**Dmel\CG7781 (Protein quiver), Drosophila melanogaster**

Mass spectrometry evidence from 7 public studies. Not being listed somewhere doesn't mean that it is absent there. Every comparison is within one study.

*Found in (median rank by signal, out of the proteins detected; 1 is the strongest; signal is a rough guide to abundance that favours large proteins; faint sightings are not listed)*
• whole body | no. 340 of 4300 (2 studies, 240 to 440)
• head | no. 500 of 5300 (3 studies, 470 to 730)
• larva | no. 2700 of 5000 (1 study)

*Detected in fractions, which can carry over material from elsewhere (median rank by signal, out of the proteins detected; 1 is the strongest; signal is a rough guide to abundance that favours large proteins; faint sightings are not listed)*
• brain, mitochondria | no. 530 of 2000 (1 study)

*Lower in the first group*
• P. entomophila infection (6 h) vs uninfected — dissected guts of adult male Drosophila melanogaster — quantified only in male uninfected (n=5)